== Stomatin like 2 (STOML2), Equus caballus ==

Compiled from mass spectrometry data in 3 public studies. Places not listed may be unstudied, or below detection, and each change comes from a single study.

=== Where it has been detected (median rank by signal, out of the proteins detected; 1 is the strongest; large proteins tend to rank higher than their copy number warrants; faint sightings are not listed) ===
left ventricle — rank 1100 of 4500 (1 study)
right atrium — rank 1300 of 4800 (1 study)
right ventricle — rank 1300 of 4600 (1 study)
left atrium — rank 1300 of 4500 (1 study)
myofibroblasts — rank 1400 of 3200 (1 study)
deep digital flexor tendon — rank 2000 of 3900 (1 study)
common digital extensor tendon — rank 2100 of 3800 (1 study)
superficial digital flexor tendon — rank 2400 of 4600 (1 study)